MSMEG_6541 – Anti-sigma factor antagonist in Mycolicibacterium smegmatis [A0R6G6]

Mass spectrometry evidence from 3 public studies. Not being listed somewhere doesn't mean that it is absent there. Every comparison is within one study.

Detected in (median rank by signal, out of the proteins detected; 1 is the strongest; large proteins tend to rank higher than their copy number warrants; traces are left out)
* cultured cells — #1400 of 3600 (3 studies, 910 to 2400)

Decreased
* heat shock 45 °C for 3 h vs 37 °C, wild type [Mycolicibacterium smegmatis MC2 155 cultures grown in 7H9 medium]: 2-fold (n=3)
* ΔaltRP deletion vs ΔaltRP complemented with the altRP operon, zinc-limited [ribosomes purified by sucrose cushion from Mycolicibacterium smegmatis mc2155 cultured in Sauton's medium without zinc supplementation]: quantified only in complemented (n=5)